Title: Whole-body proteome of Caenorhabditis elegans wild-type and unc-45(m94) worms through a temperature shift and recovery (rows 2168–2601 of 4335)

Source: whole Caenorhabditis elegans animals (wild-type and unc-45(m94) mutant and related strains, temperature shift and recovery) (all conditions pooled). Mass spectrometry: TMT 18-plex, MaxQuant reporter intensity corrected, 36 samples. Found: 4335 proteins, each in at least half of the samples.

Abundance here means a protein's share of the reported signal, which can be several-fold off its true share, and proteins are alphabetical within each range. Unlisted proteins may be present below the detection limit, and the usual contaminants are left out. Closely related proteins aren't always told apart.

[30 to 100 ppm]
P-type domain-containing protein (aagr-2); 5'-AMP-activated protein kinase catalytic subunit alpha-2 (aak-2); CBS domain-containing protein (aakg-2); Anion exchange protein (abts-1); Acyl-coenzyme A oxidase acox-1.1 (acox-1.1); Actin-2 (act-2); adenosine deaminase (adah-1); Aldehyde dehydrogenase domain-containing protein (alh-10); Anillin-like protein 2 (ani-2); Actin-related protein 2/3 complex subunit 5 (arx-7); RNA-binding protein asd-2 (asd-2); Macro domain-containing protein (B0035.3).
YtxH domain-containing protein (B0205.12); BPTI/Kunitz inhibitor domain-containing protein (B0222.5); Uncharacterized protein B0361.3 (B0361.3); Uncharacterized protein B0495.5 (B0495.5); Fe2OG dioxygenase domain-containing protein (B0564.2); Aromatic-L-amino-acid decarboxylase (bas-1); Tubulin beta chain (ben-1); BRCA1-associated protein homolog 2 (brap-2); SRF-dependent transcription regulation-associated protein (C03H5.3); ATP synthase subunit s, mitochondrial (C05C8.1); U2A'/phosphoprotein 32 family A C-terminal domain-containing protein (C06A8.6); Queuosine 5'-phosphate N-glycosylase/hydrolase (C11D2.4).
Uncharacterized protein C16C10.8 (C16C10.8); Golgin-84 (C18C4.7); VWFA domain-containing protein (C24B9.3); Probable peptidyl-tRNA hydrolase 2 (C24G6.8); GST_C_6 domain-containing protein (C25H3.7); Uncharacterized protein C26F1.3 (C26F1.3); Methyltransferase BUD23 (C27F2.4); protein-disulfide reductase (C30H6.8); Neuropeptide-Like Protein (C45B2.2); RNA helicase (C46F11.4); Gamma-glutamyltranspeptidase 1 (C53D5.5); DeHydrogenases, Short chain (C55A6.4).
DeHydrogenases, Short chain (C55A6.7); Adenylyl cyclase-associated protein (cas-2); Protein CASC3 (casc-3); CCR4-NOT transcription complex subunit 7 (ccf-1); poly(A)-specific ribonuclease (ccr-4); SH3 domain-containing protein (cdap-2); Chromo domain-containing protein (cec-7); Cell death abnormality protein 2 (ced-2); DeHydrogenases, Short chain (CELE_D1054.8); CW domain-containing protein (CELE_D1086.7); ATP-dependent Clp protease ATP-binding subunit clpX-like, mitochondrial (CELE_D2030.2); Fanconi anemia group I protein (CELE_D2030.3).
CCHC-type domain-containing protein (CELE_F07E5.5); Triacylglycerol lipase (CELE_F09C8.1); Hydrolase_4 domain-containing protein (CELE_F10D2.10); Major sperm protein (CELE_F13A7.1); Domain of unknown function DB domain-containing protein (CELE_F13H8.5); ANK_REP_REGION domain-containing protein (CELE_F22G12.4); Elongator complex protein 6 (CELE_F25B4.4); Signal recognition particle 14 kDa protein (CELE_F25G6.9); CTCHY-type domain-containing protein (CELE_F33A8.4); Protein FAM91A1 (CELE_F33H2.2); CUB-like domain-containing protein (CELE_F35E12.6); Thymosin beta (CELE_F36A2.12).
NADAR domain-containing protein (CELE_F40F8.11); ZM domain-containing protein (CELE_F41B4.1); Glycine N-acyltransferase-like protein (CELE_F43H9.4); ATP synthase subunit e, mitochondrial (CELE_F44E5.1); CHK kinase-like domain-containing protein (CELE_F49C12.7); Complex 1 LYR protein domain-containing protein (CELE_F53G2.12); MOSC domain-containing protein (CELE_F56A11.5); RNA polymerase II-associated protein 1 N-terminal domain-containing protein (CELE_F56B3.4); BCAS3 WD40 domain-containing protein (CELE_F56C9.10); NUC153 domain-containing protein (CELE_F58B3.4); CUB domain-containing protein (CELE_H34I24.2); Apple domain-containing protein (CELE_H42K12.3).
DNA-binding protein (CELE_K01D12.15); Armadillo repeat-containing protein 1 (CELE_K05C4.7); Large ribosomal subunit protein mL64 (CELE_K07A1.10); BPTI/Kunitz inhibitor domain-containing protein (CELE_K10D3.4); BPTI/Kunitz inhibitor domain-containing protein (CELE_K11D12.13); Pyroglutamyl-peptidase 1 (CELE_M04C9.3); PID domain-containing protein (CELE_R148.5); VWFA domain-containing protein (CELE_R193.2); RING-type domain-containing protein (CELE_R74.8); Sas10 C-terminal domain-containing protein (CELE_T01B7.5); CRAL-TRIO domain-containing protein (CELE_T03F7.7); Aminotransferase class I/classII large domain-containing protein (CELE_T04F3.1).
Uncharacterized protein (CELE_T09B4.5); Secreted protein (CELE_T12D8.5); CHK kinase-like domain-containing protein (CELE_T16G1.4); CHCH domain-containing protein (CELE_T20D3.14); Partner of Y14 and mago (CELE_T20G5.9); Apple domain-containing protein (CELE_T21B6.3); Carbohydrate kinase PfkB domain-containing protein (CELE_T24C12.3); Secreted protein (CELE_T27E7.1); Kinesin motor domain-containing protein (CELE_T28C6.7); START domain-containing protein 10 (CELE_T28D6.7); Uncharacterized protein (CELE_W01F3.2); Lipase_GDSL domain-containing protein (CELE_W02B12.1).
Succinate dehydrogenase assembly factor 4, mitochondrial (CELE_W02D3.12); Endoplasmic reticulum lectin 1 (CELE_Y105E8A.2); Osteoclast-stimulating factor 1 (CELE_Y106G6H.14); WD_REPEATS_REGION domain-containing protein (CELE_Y111B2A.12); C2H2-type domain-containing protein (CELE_Y14H12B.1); RNA exonuclease 4 (CELE_Y17G7B.12); Histidine phosphatase family protein (CELE_Y18H1A.4); BRCT domain-containing protein (CELE_Y37E11B.10); TLDc domain-containing protein (CELE_Y39A3CL.4); DUF4349 domain-containing protein (CELE_Y47D3A.13); Zinc carboxypeptidase A 1 (CELE_Y47G6A.19); Diphosphomevalonate decarboxylase (CELE_Y48B6A.13).
Fungal lipase-type domain-containing protein (CELE_Y49E10.16); Fungal lipase-type domain-containing protein (CELE_Y49E10.18); Nuclear nucleic acid-binding protein C1D (CELE_Y51H7C.7); Uncharacterized protein (CELE_Y53C10A.6); RNA helicase (CELE_Y54G11A.3); Gliding motility protein GldN (CELE_Y54G2A.10); Fungal lipase-type domain-containing protein (CELE_Y54G2A.45); Uncharacterized protein (CELE_Y57E12AL.6); Protein BRICK1 (CELE_Y57G11C.1147); Conserved secreted protein (CELE_Y60A3A.21); Mediator complex subunit 9 (CELE_Y62E10A.23); PEST proteolytic signal-containing nuclear protein (CELE_Y69A2AR.28).
Serine/threonine-protein phosphatase 2A activator (CELE_Y71H2AM.20); Acyl-coenzyme A thioesterase 8 (CELE_Y87G2A.2); tRNA (32-2'-O)-methyltransferase regulator THADA (CELE_Y92H12A.5); Chromatin target of PRMT1 protein C-terminal domain-containing protein (CELE_Y92H12BR.2); RNA helicase (CELE_Y94H6A.5); BSD domain-containing protein (CELE_Y97E10AR.6); NADH:flavin oxidoreductase/NADH oxidase N-terminal domain-containing protein (CELE_ZK742.4); Transmembrane 9 superfamily member (CELE_ZK858.6); Guanosine-3',5'-bis(diphosphate) 3'-pyrophosphohydrolase MESH1 (CELE_ZK909.3); Carboxylic ester hydrolase (cest-32); Glucose-methanol-choline oxidoreductase N-terminal domain-containing protein (chdh-1); GH18 domain-containing protein (chil-10).
4Fe-4S ferredoxin-type domain-containing protein (cid-1); C-type lectin domain-containing protein (clec-150); C-type LECtin (clec-56); C-type lectin domain-containing protein 91 (clec-91); Calpain clp-4 (clp-4); Calnexin (cnx-1); Conserved oligomeric Golgi complex subunit 4 (cogc-4); Conserved oligomeric Golgi complex subunit 5 (cogc-5); Nematode cuticle collagen N-terminal domain-containing protein (col-119); Cuticle collagen 12 (col-12/col-13); Nematode cuticle collagen N-terminal domain-containing protein (col-125); All trans-polyprenyl-diphosphate synthase PDSS1 (coq-1).
Chromosome segregation and cytokinesis defective protein 1 (csc-1); COP9 signalosome complex subunit 5 (csn-5); Casein kinase I gamma (csnk-1); Cytochrome c oxidase subunit 2 (ctc-2); Protein ctg-1 (ctg-1); RNA polymerase-associated protein CTR9 (ctr-9); Cullin-3 (cul-3); Peptidyl-prolyl cis-trans isomerase 10 (cyn-10); Peptidyl-prolyl cis-trans isomerase 4 (cyn-4); Uncharacterized kinase-like protein D1044.1 (D1044.1); Uncharacterized protein D2005.3 (D2005.3); DAZ protein 1 (daz-1).
m7GpppN-mRNA hydrolase dcap-2 (dcap-2); Transcription factor dcp-66 (dcp-66); D-aspartate oxidase 3 (ddo-3); Probable ATP-dependent RNA helicase DDX52 (ddx-52); Putative dihydrofolate reductase (dhfr-1); Deoxyhypusine synthase (dhps-1); DIS3-like exonuclease 2 (disl-2); Dynein light chain 1, cytoplasmic (dlc-1); Dynactin subunit 4 (dnc-4); DnaJ homolog subfamily B member 1 (dnj-1); J domain-containing protein (dnj-23); Dolichol-phosphate mannosyltransferase subunit 1 (dpm-1).
Dosage compensation protein dpy-30 (dpy-30); Helicase ATP-binding domain-containing protein (drh-3); DYnein Light chain (Tctex type) (dylt-1); Dynamin-like GTPase OPA1, mitochondrial (eat-3); Egalitarian protein homolog (egal-1); Carboxypeptidase E (egl-21); Neuroendocrine convertase 2 (egl-3); BRO1 domain-containing protein (ego-2); Tudor domain-containing protein (ekl-1); RTP1_C1 domain-containing protein (ekl-6); Long chain fatty acid elongase 1 (elo-1); Elongator complex protein 2 (elpc-2).
Collagen alpha-1(IV) chain (emb-9); Enhancer of rudimentary homolog 2 (erh-2); Endoplasmic reticulum oxidoreductin-1 (ero-1); T20D4.11-like domain-containing protein (exh-1); Exosome complex component CSL4 homolog (exos-1); Exosome complex component RRP4 homolog (exos-2); Putative exosome complex component RRP41 (exos-4.1); Ribosomal RNA-processing protein 42 (exos-7); Brix domain-containing protein F44G4.1 (F44G4.1); N-acetylglucosamine-6-phosphate deacetylase (F59B2.3); Fatty-acid and retinol-binding protein 1 (far-1); Fatty Acid/Retinol binding protein (far-8).
Delta(5) fatty acid desaturase fat-4 (fat-4); Fem-3 mRNA-binding factor 2 (fbf-2/fbf-1); Protein phosphatase fem-2 (fem-2); Leucine-rich repeat flightless-interacting protein 2 (flap-1); Protein farnesyltransferase subunit beta (fntb-1); Frataxin, mitochondrial (frh-1); Gastrulation defective protein 1 (gad-1); Germinal center kinase 1 (gck-1); Germinal center kinase 3 (gck-3); GCS light chain (gclm-1); GDP-L-fucose synthase (ger-1); GPN-loop GTPase 3 (gex-4).
Probable glutamine synthetase (gln-2); Putative glutaminase 2 (glna-2); Glyoxalase 1 (glod-4); Golgin subfamily A conserved domain-containing protein (golg-2); Glutathione peroxidase (gpx-7); GRounDhog (Hedgehog-like family) (grd-13); Guanine nucleotide-binding protein G(s) subunit alpha (gsa-1); Serine/threonine-protein phosphatase PP1-delta (gsp-4); glutathione transferase (gst-13); glutathione transferase (gst-21); glutathione transferase (gst-24); glutathione transferase (gst-28).
Transcription initiation factor IIF subunit alpha (gtf-2f1); glycogenin glucosyltransferase (gyg-2); Histidine ammonia-lyase (haly-1); HECT domain-containing protein (herc-1); Beta-hexosaminidase A (hex-1); Alpha N-terminal protein methyltransferase 1 (homt-1); PB1 domain-containing protein (hpo-35); DUF833-domain-containing protein (hrg-10); VWFA domain-containing protein (hrg-11.4); Heat shock factor-binding protein 1 (hsb-1); Myosin motor domain-containing protein (hum-8); Hexokinase (hxk-2).
isoleucine--tRNA ligase (iars-2); SXP/RAL-2 family protein Ani s 5-like cation-binding domain-containing protein (idpp-1); Intermediate filament protein ifa-3 (ifa-3); SOSS complex subunit A homolog (ints-3); E3 ubiquitin-protein ligase kcmf-1 (kcmf-1); Kinesin-like protein (klp-7); EGF-like domain-containing protein (kola-3); Galectin (lec-12); Lipoyl synthase, mitochondrial (lias-1); CABIT domain-containing protein (lin-24); LAMP family protein lmp-1 (lmp-1); LIN-24 (Twenty-four) Like (lntl-1).
Lon protease homolog 2, peroxisomal (lonp-2); LNS2/PITP domain-containing protein (lpin-1); LiPocalin-Related protein (lpr-3); U6 snRNA-associated Sm-like protein LSm3 (lsm-3); Sorting nexin lst-4 (lst-4); LYSozyme (lys-8); Cell division cycle protein 23 homolog (mat-3); PCI domain-containing protein (mcm-3ap); Guanine nucleotide exchange factor MSS4 (mdt-9); Alpha-tubulin N-acetyltransferase 1 (mec-17); Protein memo-1 homolog (memo-1); MOG interacting and ectopic P-granules protein 1 (mep-1).
Abnormal cell migration protein 18 (mig-18); Mitotic chromosome and X-chromosome-associated protein mix-1 (mix-1); Myosin regulatory light chain 1 (mlc-1); MO25 (MOuse embryo scaffolding Protein) homolog (mop-25.1); MO25-like protein 2 (mop-25.2); Serine/threonine-protein kinase mrck-1 (mrck-1); Large ribosomal subunit protein uL10m (mrpl-10); Large ribosomal subunit protein bL17m (mrpl-17); Mitochondrial Ribosomal Protein, Large (mrpl-20); Large ribosomal subunit protein uL22m (mrpl-22); Large ribosomal subunit protein uL4m (mrpl-4); Large ribosomal subunit protein mL49 (mrpl-49).
39S ribosomal protein L55, mitochondrial (mrpl-55); Small ribosomal subunit protein uS10m (mrps-10); Small ribosomal subunit protein mS25 (mrps-25); Small ribosomal subunit protein mS33 (mrps-33); Mitochondrial Ribosomal Protein, Small (mrps-34); DNA mismatch repair proteins mutS family domain-containing protein (msh-2); DNA mismatch repair protein (msh-6); RNA-binding protein Musashi homolog 1 (msi-1); Exonuclease mut-7 (mut-7); Biogenesis of lysosome-related organelles complex 1 subunit 5 (mutd-1); NAD kinase 2, mitochondrial (nadk-2); Zinc metalloproteinase nas-20 (nas-20).
Protein NASP homolog 1 (nasp-1); Protein MAK10 homolog (natc-1); NADH dehydrogenase [ubiquinone] 1 beta subcomplex subunit 11, mitochondrial (ndub-11); NADH dehydrogenase [ubiquinone] 1 beta subcomplex subunit 5, mitochondrial (ndub-5); Complex I-49kD (nduf-2.2); Putative nudix hydrolase 2 (ndx-2); Bis(5'-nucleosyl)-tetraphosphatase [asymmetrical] (ndx-4); MRG domain-containing protein (nhj-1); Neuropeptide-Like Protein (nlp-26); Molybdopterin synthase catalytic subunit (nmrk-1); RNA-binding protein NOB1 (nobh-1); Nucleolar protein 6 (nol-6).
Nuclear pore protein (npp-13); Nuclear pore complex protein 14 (npp-14); Nucleoporin SEH1 (npp-18); Nucleoporin NUP35 (npp-19); Nuclear pore complex protein 5 (npp-5); Nematode Specific Peptide family, group C (nspc-18); Nematode Specific Peptide family, group D (nspd-7); DUF19 domain-containing protein (nspg-7.1); 26S rRNA (cytosine-C(5))-methyltransferase nsun-5 (nsun-5); CCR4-NOT transcription complex subunit 9 (ntl-9); Deoxyribonuclease-2 (nuc-1); NADH dehydrogenase [ubiquinone] 1 beta subcomplex subunit 4 (nuo-6).
Oxysterol-binding protein (obr-1); Notch ligand osm-11 (osm-11); Integrin beta pat-3 (pat-3); Partner of xrn-2 protein 1 (paxt-1); Prolyl carboxy peptidase like protein 5 (pcp-5); PERMeable eggshell (perm-5); pre-mRNA 3' end processing protein pfs-2 (pfs-2); ShKT domain-containing protein (phat-4); Histidine acid phosphatase (pho-14); Protein kinase C-like 3 (pkc-3); Phosphoinositide phospholipase C (plc-4); Mitogen-activated protein kinase pmk-1 (pmk-1).
ABC transmembrane type-1 domain-containing protein (pmp-5); polyribonucleotide nucleotidyltransferase (pnpt-1); 1-phosphatidylinositol-5-phosphate 4-kinase (ppk-2); Serine/threonine protein phosphatase 2A regulatory subunit (pptr-2); Prion-like-(Q/N-rich)-domain-bearing protein (pqn-24); Protein arginine N-methyltransferase 5 (prmt-5); PRotein arginine MethylTransferase (prmt-9); U4/U6 small nuclear ribonucleoprotein Prp3 (prp-3); Peroxisome assembly protein 12 (prx-12); Peroxisomal membrane protein PEX14 (prx-14); Probable 26S proteasome non-ATPase regulatory subunit 9 (psmd-9); PUM-HD domain-containing protein (puf-11).
tRNA pseudouridine synthase (pus-1); Peroxidasin homolog pxn-1 (pxn-1); PEHE domain-containing protein (pzls-1); Ras-related protein Rab-10 (rab-10); Ras-related protein Rab-35 (rab-35); Ras-related protein rab-6.1 (rab-6.1); Reticulon-4-interacting protein 1, mitochondrial (rad-8); small monomeric GTPase (ral-1); Pre-mRNA-splicing factor RBM22 (rbm-22); RRM domain-containing protein (rbm-34); DRBM domain-containing protein (rde-4); Splicing factor 3A subunit 2 (repo-1).
Replication factor C subunit 2 (rfc-2); E3 ubiquitin-protein ligase bre-1 (rfp-1); Putative ATP-dependent RNA helicase rha-2 (rha-2); DH domain-containing protein (rhgf-3); J domain-containing protein (rme-8); ribonuclease H (rnh-1.0); RNA-binding protein rnp-1 (rnp-1); RRM domain-containing protein (rnp-5); Kinetochore-associated protein rod-1 (rod-1); Probable DNA-directed RNA polymerases I and III subunit RPAC2 (rpac-19); DNA-directed RNA polymerase II subunit RPB7 (rpb-7); DNA-directed RNA polymerase II subunit rpb-9 (rpb-9).
Large ribosomal subunit protein eL39 (rpl-39); RNA polymerase-associated protein RTF1 homolog (rtfo-1); RNA helicase (sacy-1); Cohesin subunit scc-3 (scc-3); C-factor (sdz-8); Signal peptidase complex catalytic subunit SEC11 (sec-11); Protein transport protein sec-16A.1 (sec-16A.1); Yeast SEC homolog (sec-24.2); Exocyst complex component 3 (sec-6); Serine racemase (serr-1); Histone-lysine N-methyltransferase set-26 (set-26); Helicase SKI2W (skih-2).
Peroxidase skpo-1 (skpo-1); Skp1-related protein (skr-4); Mitochondrial dicarboxylate carrier (slc-25a10); Mitochondrial glutamate carrier 1 (slc-25a18.1); FHA domain-containing protein (slmp-1); Arf-GAP domain-containing protein (smap-1); Nonsense-mediated mRNA decay factor SMG8 (smg-8); Serine/threonine-protein phosphatase 4 regulatory subunit 3-like central domain-containing protein (smk-1); NADAR domain-containing protein (sna-3); Soluble NSF attachment protein 29 (snap-29); Synaptobrevin-1 (snb-1); SWI/SNF Subunit INI1 DNA binding domain-containing protein (snfc-5).
Probable small nuclear ribonucleoprotein F (snr-5); Probable small nuclear ribonucleoprotein E (snr-6); Signal peptidase complex subunit 2 (spcs-2); Serine/threonine-protein kinase spk-1 (spk-1); Signal transducing adapter molecule 1 (stam-1); Heat shock 70 kDa protein 13 (stc-1); Dolichyl-diphosphooligosaccharide--protein glycosyltransferase subunit stt-3 (stt-3); Suppressor of forked domain-containing protein (suf-1); SWI/SNF chromatin-remodeling accessory subunit 2 (swsn-2.2); HMG box domain-containing protein (swsn-3); Leucine-rich repeat-containing protein let-4 (sym-1); Putative syntaxin-5 (syx-5).
Suppressor of zyg-1 protein 20 (szy-20); TBC1 domain family member 15 (tbc-14); Tar DNA-binding protein homolog 1 (tdp-1); Survival of motor neuron-related-splicing factor 30 (tdrd-3); Trimethylguanosine synthase (tgs-1); THO complex subunit 2 (thoc-2); THO complex subunit 5 (thoc-5); Mitochondrial import inner membrane translocase subunit Tim10B (tin-9.2); Mitochondrial import receptor subunit TOM40 homolog (tomm-40); DNA topoisomerase 1 (top-1); ASC-1 (trip-4); tRNA (guanine(26)-N(2))-dimethyltransferase (trm-1).
tRNA (adenine(58)-N(1))-methyltransferase non-catalytic subunit TRM6 (trmt-6); Trafficking protein particle complex subunit 3 homolog (trpp-3); Trafficking protein particle complex subunit 8 (trpp-8); Cns1/TTC4 wheel domain-containing protein (ttc-4); TransThyretin-Related family domain (ttr-25); Transthyretin-like family protein (ttr-35); Transthyretin-like family protein (ttr-47); Transthyretin-like protein 5 (ttr-5); ShKT domain-containing protein (tyr-4); Ubiquitin-conjugating enzyme E2 G2 (ubc-14); Ubiquitin carboxyl-terminal hydrolase (ubh-3); E3 ubiquitin-protein ligase ubr-1 (ubr-1).
UBX domain-containing protein 2 (ubxn-2); UBX domain-containing protein 3 (ubxn-3); Cytochrome b-c1 complex subunit 10 (ucr-11); UDP-glucuronosyltransferase (ugt-22); Putative UDP-glucuronosyltransferase ugt-46 (ugt-46); UDP-glucuronosyltransferase (ugt-62); NEDD8-activating enzyme E1 regulatory subunit (ula-1); Phosphatidylinositol-binding clathrin assembly protein unc-11 (unc-11); Glutamate decarboxylase 1 (unc-25); V-type proton ATPase 116 kDa subunit a 1 (unc-32); Protein kinase domain-containing protein (unc-82); Zinc finger protein unc-98 (unc-98).
DRIM domain-containing protein (utp-20); V-type proton ATPase 116 kDa subunit a 2 (vha-5); Charged multivesicular body protein 2a (vps-2); Vacuolar protein sorting-associated protein 28 homolog (vps-28); Vacuolar protein-sorting-associated protein 36 (vps-36); Piwi domain-containing protein (vsra-1); WD repeat-containing protein 46 (wdr-46); Exportin-T (xpo-3); Phytanoyl-CoA dioxygenase domain-containing protein 1 homolog (Y105C5B.9); Probable RNA methyltransferase Y17G7B.18 (Y17G7B.18); Translation initiation factor eIF2B subunit alpha (ZK1098.4); Uncharacterized protein ZK1320.3 (ZK1320.3).
Peptidase metallopeptidase domain-containing protein (zmp-4); RING-type E3 ubiquitin transferase (znf-598).